GRB2 – Growth factor receptor-bound protein 2, Gallus gallus

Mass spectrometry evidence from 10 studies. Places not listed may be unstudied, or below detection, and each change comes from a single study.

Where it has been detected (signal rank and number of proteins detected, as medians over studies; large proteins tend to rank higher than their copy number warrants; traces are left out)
- brain [rank 1100 of 6300 (1 study)]
- bursa of Fabricius (Gallus gallus with Reticuloendotheliosis virus) [rank 1300 of 5600 (1 study)]
- breast muscle [rank 740 of 1300 (1 study)]
- DT40 cells [rank 1600 of 5100 (2 studies, 1500 to 1600)]
- chondrogenic micromass culture [rank 1700 of 5900 (1 study)]
- DF-1 cells [rank 1300 of 2800 (1 study)]
- DF-1 cells (Gallus gallus with Infectious bursal disease virus) [rank 1400 of 2900 (1 study)]
- liver [rank 2100 of 5300 (1 study)]
- midbrain [rank 2200 of 5800 (1 study)]
- embryonic fibroblasts [rank 1500 of 2300 (1 study)]

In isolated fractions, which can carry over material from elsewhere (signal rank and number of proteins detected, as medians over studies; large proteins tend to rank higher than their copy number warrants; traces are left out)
- DT40 cells, chromatin [rank 1300 of 5700 (1 study)]